# Qars (Glutaminyl-tRNA synthetase), Mus musculus

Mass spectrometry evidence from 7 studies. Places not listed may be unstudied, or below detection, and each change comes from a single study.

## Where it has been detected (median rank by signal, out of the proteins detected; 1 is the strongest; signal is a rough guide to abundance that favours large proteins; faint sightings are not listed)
CT26 cells [rank 560 of 2100 (1 study)]
tendon [rank 1500 of 2300 (1 study)]
olfactory bulb [rank 1800 of 2800 (1 study)]
Hepa 1-6 cells [rank 2500 of 4500 (1 study)]
striatum [rank 3400 of 7800 (1 study)]

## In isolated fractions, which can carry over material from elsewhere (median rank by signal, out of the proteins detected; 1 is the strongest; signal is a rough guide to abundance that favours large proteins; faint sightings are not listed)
liver, extracellular matrix [rank 240 of 2800 (1 study)]

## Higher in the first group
CD3/CD28 stimulation for 48 h vs not stimulated, Foxk1 knockout — CD8+ T cells from wild-type mice — 2.4x (n=4)